== ADD3, Adducin 3, Macaca fascicularis ==

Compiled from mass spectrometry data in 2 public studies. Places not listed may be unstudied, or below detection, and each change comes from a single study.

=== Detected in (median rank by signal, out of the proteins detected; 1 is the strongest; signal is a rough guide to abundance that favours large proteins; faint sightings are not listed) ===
spinal cord; no. 300 of 5200 (1 study)
cerebral cortex; no. 430 of 5300 (1 study)

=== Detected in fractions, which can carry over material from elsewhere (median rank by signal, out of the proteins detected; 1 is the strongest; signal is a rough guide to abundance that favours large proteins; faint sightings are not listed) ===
cerebral cortex, synaptosomes; no. 830 of 7900 (1 study)